## Bacillus subtilis yorD (SPbeta prophage-derived stress response protein SCP1) [P68575]

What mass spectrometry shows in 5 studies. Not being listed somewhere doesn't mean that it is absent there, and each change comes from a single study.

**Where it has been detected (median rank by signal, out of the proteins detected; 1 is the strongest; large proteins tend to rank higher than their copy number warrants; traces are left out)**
- spores and germinating cells [no. 190 of 1500 (1 study)]
- cultured cells [no. 410 of 1700 (4 studies, 240 to 560)]

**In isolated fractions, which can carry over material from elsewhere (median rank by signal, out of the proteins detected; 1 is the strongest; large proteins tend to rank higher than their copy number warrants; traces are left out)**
- cultured cells, soluble fraction [no. 430 of 1700 (1 study)]

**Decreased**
- 75 g/L surfactin (10 min) vs untreated [Bacillus subtilis strain 168 (KM0) cells grown in mineral salt medium]: 1.5-fold (n=3)
- 60 min at 54 °C vs before heat shock, wild type [Bacillus subtilis cultures grown in LB medium at 37 °C]: 2.5-fold (n=3)
- ymcA deletion vs wild type, before heat shock [Bacillus subtilis cultures grown in LB medium at 37 °C]: 6.7-fold (n=3)